Conditional Cmtr1 knockout versus control in mouse naive CD4 T cells

CMTR1 is the methyltransferase that adds a 2'-O-methyl group to the first transcribed nucleotide of mRNA caps. This cap modification marks transcripts as self to innate immune sensors such as IFIT1 and can influence how efficiently individual mRNAs are translated. Here Cmtr1 was deleted conditionally in T cells, and naive CD4 T cells sorted from lymph nodes of knockout and control mice were compared by tandem mass tag proteomics.

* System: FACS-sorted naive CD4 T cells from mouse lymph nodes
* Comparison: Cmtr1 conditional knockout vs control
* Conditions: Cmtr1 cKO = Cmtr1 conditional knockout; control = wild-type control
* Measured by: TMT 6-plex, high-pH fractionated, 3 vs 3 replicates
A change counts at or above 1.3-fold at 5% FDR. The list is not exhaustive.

Of 4508 proteins compared, 7 were higher and 5 lower in “Cmtr1 cKO” than in “control”.

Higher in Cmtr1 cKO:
* Galnt10 – Polypeptide N-acetylgalactosaminyltransferase 10 [Q6P9S7] — 3x, 3/3 agree
* Chdh – Choline dehydrogenase, mitochondrial [Q8BJ64] — 1.8x, 3/3 agree
* Top2a – DNA topoisomerase 2-alpha [Q01320] — 1.8x, 3/3 agree
* Acot7 – Cytosolic acyl coenzyme A thioester hydrolase [Q91V12] — 1.5x, 3/3 agree
* Syne3 – Nesprin-3 [Q4FZC9] — 1.5x, 3/3 agree
* Dnmt3a – DNA (cytosine-5)-methyltransferase 3A [O88508] — 1.5x, 3/3 agree
* Pus10 – tRNA pseudouridine synthase Pus10 [Q9D3U0] — 1.4x, 3/3 agree

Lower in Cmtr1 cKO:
* Cmtr1 – Cap-specific mRNA (nucleoside-2'-O-)-methyltransferase 1 [Q9DBC3] — 4x, 3/3 agree
* Eif4a2 – Eukaryotic initiation factor 4A-II [P10630] — 2.7x, 3/3 agree
* Cd55 – Complement decay-accelerating factor, GPI-anchored [Q61475] — 1.5x, 3/3 agree
* Anxa5 – Annexin A5 [P48036] — 1.5x, 3/3 agree
* H2-K1 – H-2 class I histocompatibility antigen, K-B alpha chain [P01901] — 1.5x, 3/3 agree

A handful of proteins pass the test, and the most notable loss besides CMTR1 itself is the translation initiation helicase eIF4A2, which may point to selective rather than global effects of cap methylation on protein output. The residual CMTR1 signal in knockout cells may reflect the ratio compression typical of isobaric tags or incomplete deletion.